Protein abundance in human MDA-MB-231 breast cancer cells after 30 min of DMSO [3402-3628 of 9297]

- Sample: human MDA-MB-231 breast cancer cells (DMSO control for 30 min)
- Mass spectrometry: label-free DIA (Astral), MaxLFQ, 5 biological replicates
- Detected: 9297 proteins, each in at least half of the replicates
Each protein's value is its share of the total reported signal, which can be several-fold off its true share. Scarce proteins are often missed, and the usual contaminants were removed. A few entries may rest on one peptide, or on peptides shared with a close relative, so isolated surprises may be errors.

| Gene name | Protein id | Amount (ppm) | Found in |
| --- | --- | --- | --- |
| GTF2H1 | P32780 | 26 | 5/5 |
| RNF181 | Q9P0P0 | 26 | 5/5 |
| CLPB | Q9H078 | 26 | 5/5 |
| ENAH | Q8N8S7 | 26 | 5/5 |
| ARHGAP21 | Q5T5U3 | 26 | 5/5 |
| STK26 | Q9P289 | 26 | 5/5 |
| DPH5 | Q9H2P9 | 26 | 5/5 |
| MRPS11 | P82912 | 26 | 5/5 |
| VPS52 | Q8N1B4 | 26 | 5/5 |
| TTC17 | Q96AE7 | 26 | 5/5 |
| THUMPD3 | Q9BV44 | 26 | 5/5 |
| VPS26C | O14972 | 26 | 5/5 |
| YY1 | P25490 | 26 | 5/5 |
| GUSB | P08236 | 26 | 5/5 |
| AKAP13 | Q12802 | 26 | 5/5 |
| CDC42EP2 | O14613 | 26 | 5/5 |
| ADNP | Q9H2P0 | 26 | 5/5 |
| ST14 | Q9Y5Y6 | 25 | 3/5 |
| NMD3 | Q96D46 | 25 | 5/5 |
| TXLNG | Q9NUQ3 | 25 | 5/5 |
| LPCAT1 | Q8NF37 | 25 | 5/5 |
| USP19 | O94966 | 25 | 5/5 |
| NUSAP1 | Q9BXS6 | 25 | 5/5 |
| SNF8 | Q96H20 | 25 | 5/5 |
| THUMPD1 | Q9NXG2 | 25 | 5/5 |
| TXNL4A | P83876 | 25 | 5/5 |
| SNX15 | Q9NRS6 | 25 | 5/5 |
| DCAF16 | Q9NXF7 | 25 | 5/5 |
| CSK | P41240 | 25 | 5/5 |
| TBC1D15 | Q8TC07 | 25 | 5/5 |
| CC2D1B | Q5T0F9 | 25 | 5/5 |
| NLN | Q9BYT8 | 25 | 5/5 |
| SCYL2 | Q6P3W7 | 25 | 5/5 |
| GIT2 | Q14161 | 25 | 5/5 |
| HDGFL3 | Q9Y3E1 | 25 | 5/5 |
| EPCAM | P16422 | 25 | 5/5 |
| YIPF6 | Q96EC8 | 25 | 5/5 |
| UTP15 | Q8TED0 | 25 | 5/5 |
| CDK6 | Q00534 | 25 | 5/5 |
| MRPL32 | Q9BYC8 | 25 | 5/5 |
| GTPBP10 | A4D1E9 | 25 | 5/5 |
| SRGAP1 | Q7Z6B7 | 25 | 5/5 |
| IMP4 | Q96G21 | 25 | 5/5 |
| COMMD4 | Q9H0A8 | 25 | 5/5 |
| POLR2A | P24928 | 25 | 5/5 |
| UTP18 | Q9Y5J1 | 25 | 5/5 |
| SNX4 | O95219 | 25 | 5/5 |
| HAUS1 | Q96CS2 | 25 | 5/5 |
| ZC3H4 | Q9UPT8 | 25 | 5/5 |
| PHF2 | O75151 | 25 | 5/5 |
| LPCAT2 | Q7L5N7 | 25 | 5/5 |
| GSK3B | P49841 | 25 | 5/5 |
| TATDN1 | Q6P1N9 | 25 | 5/5 |
| TMBIM6 | P55061 | 25 | 5/5 |
| ACOX1 | Q15067 | 25 | 5/5 |
| CDK5RAP3 | Q96JB5 | 25 | 5/5 |
| CCDC137 | Q6PK04 | 25 | 5/5 |
| NAA38 | Q9BRA0 | 25 | 5/5 |
| CSRP2 | Q16527 | 25 | 5/5 |
| TEFM | Q96QE5 | 25 | 5/5 |
| C17orf75 | Q9HAS0 | 25 | 5/5 |
| PVR | P15151 | 25 | 5/5 |
| PRCC | Q92733 | 25 | 5/5 |
| TOR1B | O14657 | 25 | 5/5 |
| WDR83 | Q9BRX9 | 25 | 5/5 |
| DIMT1 | Q9UNQ2 | 25 | 5/5 |
| PTPRF | P10586 | 25 | 5/5 |
| SPECC1 | Q5M775 | 25 | 5/5 |
| PUS7 | Q96PZ0 | 25 | 5/5 |
| LXN | Q9BS40 | 25 | 5/5 |
| TRIP12 | Q14669 | 25 | 5/5 |
| GEMIN2 | O14893 | 25 | 5/5 |
| VPS11 | Q9H270 | 25 | 5/5 |
| NUBP1 | P53384 | 25 | 5/5 |
| MVB12A | Q96EY5 | 25 | 5/5 |
| OXCT1 | P55809 | 25 | 5/5 |
| CDC73 | Q6P1J9 | 25 | 5/5 |
| FBP1 | P09467 | 25 | 5/5 |
| LHPP | Q9H008 | 25 | 5/5 |
| TUBGCP5 | Q96RT8 | 25 | 5/5 |
| CWC27 | Q6UX04 | 25 | 5/5 |
| TACC1 | O75410 | 25 | 5/5 |
| NFYA | P23511 | 25 | 5/5 |
| PTER | Q96BW5 | 25 | 5/5 |
| MCAM | P43121 | 24 | 5/5 |
| CTPS2 | Q9NRF8 | 24 | 5/5 |
| RIDA | P52758 | 24 | 5/5 |
| PPFIA1 | Q13136 | 24 | 5/5 |
| RNASEH2A | O75792 | 24 | 5/5 |
| LRRC8A | Q8IWT6 | 24 | 5/5 |
| PRIM1 | P49642 | 24 | 5/5 |
| RPAP1 | Q9BWH6 | 24 | 5/5 |
| RNF113A | O15541 | 24 | 5/5 |
| FPGS | Q05932 | 24 | 5/5 |
| ARHGEF12 | Q9NZN5 | 24 | 5/5 |
| TCEAL3 | Q969E4 | 24 | 5/5 |
| FAR1 | Q8WVX9 | 24 | 5/5 |
| EPDR1 | Q9UM22 | 24 | 5/5 |
| DOP1B | Q9Y3R5 | 24 | 5/5 |
| RBM22 | Q9NW64 | 24 | 5/5 |
| KIF14 | Q15058 | 24 | 5/5 |
| REEP3 | Q6NUK4 | 24 | 5/5 |
| SENP3 | Q9H4L4 | 24 | 5/5 |
| PHF3 | Q92576 | 24 | 5/5 |
| PSME3IP1 | Q9GZU8 | 24 | 5/5 |
| NGDN | Q8NEJ9 | 24 | 5/5 |
| DCP1A | Q9NPI6 | 24 | 5/5 |
| WDR74 | Q6RFH5 | 24 | 5/5 |
| KCTD14 | Q9BQ13 | 24 | 5/5 |
| GABARAPL2 | P60520 | 24 | 5/5 |
| EPM2AIP1 | Q7L775 | 24 | 5/5 |
| GGA3 | Q9NZ52 | 24 | 5/5 |
| RHOT1 | Q8IXI2 | 24 | 5/5 |
| SEC24A | O95486 | 24 | 5/5 |
| SDAD1 | Q9NVU7 | 24 | 5/5 |
| ABCC1 | P33527 | 24 | 5/5 |
| POLE | Q07864 | 24 | 5/5 |
| SEC14L2 | O76054 | 24 | 5/5 |
| MRRF | Q96E11 | 24 | 5/5 |
| INPPL1 | O15357 | 24 | 5/5 |
| CMAS | Q8NFW8 | 24 | 5/5 |
| TBCEL | Q5QJ74 | 24 | 5/5 |
| CEPT1 | Q9Y6K0 | 24 | 5/5 |
| UXS1 | Q8NBZ7 | 24 | 5/5 |
| SSH3 | Q8TE77 | 24 | 5/5 |
| STK17A | Q9UEE5 | 24 | 5/5 |
| SYNM | O15061 | 24 | 5/5 |
| CYBC1 | Q9BQA9 | 24 | 5/5 |
| SNTB2 | Q13425 | 24 | 5/5 |
| MTHFD1L | Q6UB35 | 24 | 5/5 |
| SORBS3 | O60504 | 24 | 5/5 |
| STRBP | Q96SI9 | 24 | 5/5 |
| BAIAP2L1 | Q9UHR4 | 24 | 5/5 |
| NDUFB6 | O95139 | 24 | 5/5 |
| PTPRK | Q15262 | 24 | 5/5 |
| HLA-DPB1 | P04440 | 24 | 5/5 |
| PLXNA1 | Q9UIW2 | 24 | 5/5 |
| FOXK1 | P85037 | 24 | 5/5 |
| GHITM | Q9H3K2 | 24 | 5/5 |
| MTX3 | Q5HYI7 | 24 | 5/5 |
| RABGAP1L | Q5R372 | 24 | 5/5 |
| PRORP | O15091 | 24 | 5/5 |
| UBXN4 | Q92575 | 24 | 5/5 |
| LAMC1 | P11047 | 24 | 5/5 |
| GLRX | P35754 | 24 | 5/5 |
| USP47 | Q96K76 | 24 | 5/5 |
| PELO | Q9BRX2 | 24 | 5/5 |
| NRAS | P01111 | 24 | 5/5 |
| FAM118B | Q9BPY3 | 24 | 5/5 |
| TIMM10 | P62072 | 24 | 5/5 |
| TBC1D4 | O60343 | 24 | 5/5 |
| MGAT2 | Q10469 | 24 | 5/5 |
| POMP | Q9Y244 | 24 | 5/5 |
| GPAA1 | O43292 | 24 | 5/5 |
| CMSS1 | Q9BQ75 | 24 | 5/5 |
| PANX1 | Q96RD7 | 24 | 5/5 |
| MT-ND5 | P03915 | 24 | 5/5 |
| SMYD2 | Q9NRG4 | 24 | 5/5 |
| ZC3HAV1L | Q96H79 | 24 | 5/5 |
| MAX | P61244 | 24 | 5/5 |
| ATP2B3 | Q16720 | 23 | 5/5 |
| BIRC6 | Q9NR09 | 23 | 5/5 |
| NELFA | Q9H3P2 | 23 | 5/5 |
| SCD | O00767 | 23 | 5/5 |
| BTN3A3 | O00478 | 23 | 5/5 |
| TBC1D10A | Q9BXI6 | 23 | 5/5 |
| HIP1 | O00291 | 23 | 5/5 |
| CLASP2 | O75122 | 23 | 5/5 |
| TASOR | Q9UK61 | 23 | 5/5 |
| TAGLN | Q01995 | 23 | 5/5 |
| TNIP1 | Q15025 | 23 | 5/5 |
| TIMM17B | O60830 | 23 | 5/5 |
| SVIP | Q8NHG7 | 23 | 5/5 |
| DENND4C | Q5VZ89 | 23 | 5/5 |
| PIP4P1 | Q86T03 | 23 | 5/5 |
| ISCA2 | Q86U28 | 23 | 5/5 |
| PPP1R11 | O60927 | 23 | 5/5 |
| ARK2N | Q96B23 | 23 | 5/5 |
| IMPDH1 | P20839 | 23 | 5/5 |
| ELMOD2 | Q8IZ81 | 23 | 5/5 |
| HAUS7 | Q99871 | 23 | 5/5 |
| PTPRM | P28827 | 23 | 5/5 |
| POP7 | O75817 | 23 | 5/5 |
| KDM4B | O94953 | 23 | 5/5 |
| HAUS8 | Q9BT25 | 23 | 5/5 |
| GEMIN4 | P57678 | 23 | 5/5 |
| KLC4 | Q9NSK0 | 23 | 5/5 |
| CWF19L1 | Q69YN2 | 23 | 5/5 |
| PAPOLA | P51003 | 23 | 5/5 |
| GAA | P10253 | 23 | 5/5 |
| PCID2 | Q5JVF3 | 23 | 5/5 |
| ARHGAP22 | Q7Z5H3 | 23 | 5/5 |
| ABLIM1 | O14639 | 23 | 5/5 |
| IFT74 | Q96LB3 | 23 | 5/5 |
| MRPS5 | P82675 | 23 | 5/5 |
| PTPN14 | Q15678 | 23 | 5/5 |
| PPHLN1 | Q8NEY8 | 23 | 5/5 |
| DIAPH3 | Q9NSV4 | 23 | 5/5 |
| GLYR1 | Q49A26 | 23 | 5/5 |
| MDN1 | Q9NU22 | 23 | 5/5 |
| UTP6 | Q9NYH9 | 23 | 5/5 |
| HS1BP3 | Q53T59 | 23 | 5/5 |
| GTF2E2 | P29084 | 23 | 5/5 |
| GOPC | Q9HD26 | 23 | 5/5 |
| ACYP2 | P14621 | 23 | 5/5 |
| KIF22 | Q14807 | 23 | 5/5 |
| CTSC | P53634 | 23 | 5/5 |
| SS18 | Q15532 | 23 | 5/5 |
| ZNF326 | Q5BKZ1 | 23 | 5/5 |
| GTF2H5 | Q6ZYL4 | 23 | 5/5 |
| MPP1 | Q00013 | 23 | 5/5 |
| DNAJC1 | Q96KC8 | 23 | 5/5 |
| CCP110 | O43303 | 23 | 5/5 |
| RABGGTB | P53611 | 23 | 5/5 |
| CNOT7 | Q9UIV1 | 23 | 5/5 |
| IMUP | Q9GZP8 | 23 | 5/5 |
| EHBP1 | Q8NDI1 | 23 | 5/5 |
| PSEN1 | P49768 | 23 | 5/5 |
| UBE4B | O95155 | 23 | 5/5 |
| FAM114A2 | Q9NRY5 | 23 | 5/5 |
| GALNT1 | Q10472 | 23 | 5/5 |
| SORBS2 | O94875 | 23 | 5/5 |
| ASF1B | Q9NVP2 | 23 | 5/5 |
| RUSF1 | Q96GQ5 | 23 | 5/5 |
| MICA | Q29983 | 23 | 5/5 |
| FYCO1 | Q9BQS8 | 23 | 5/5 |
| GTF2H4 | Q92759 | 23 | 5/5 |